LCP1 Lymphocyte cytosolic protein 1, Oryctolagus cuniculus

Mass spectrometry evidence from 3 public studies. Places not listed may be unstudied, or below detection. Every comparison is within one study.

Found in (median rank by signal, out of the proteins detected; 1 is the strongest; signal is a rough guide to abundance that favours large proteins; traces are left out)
* seminal plasma — rank 120 of 460 (1 study)
* heart left ventricle — rank 520 of 4300 (1 study)
* liver (Oryctolagus cuniculus with Rabbit haemorrhagic disease virus) — rank 760 of 1200 (1 study)